**Chlamydomonas reinhardtii ATP2 ATP synthase subunit beta, mitochondrial**

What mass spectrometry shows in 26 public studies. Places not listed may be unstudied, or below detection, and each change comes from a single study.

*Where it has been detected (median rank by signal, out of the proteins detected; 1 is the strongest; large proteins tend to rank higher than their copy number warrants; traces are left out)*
• cultured cells [#30 of 2300 (21 studies, middle half 14 to 61)]

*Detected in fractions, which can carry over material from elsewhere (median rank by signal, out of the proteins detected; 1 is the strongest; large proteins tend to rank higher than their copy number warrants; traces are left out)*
• cultured cells, mitochondria [#4 of 600 (1 study)]
• cultured cells, membranes [#20 of 1800 (1 study)]
• cultured cells, thylakoids [#24 of 2200 (1 study)]
• cultured cells, lipid droplets [#45 of 390 (1 study)]
• chloroplasts, thylakoid membranes [#52 of 380 (1 study)]
• cilia [#110 of 1100 (1 study)]
• thylakoids, BN-PAGE gel region [#220 of 820 (1 study)]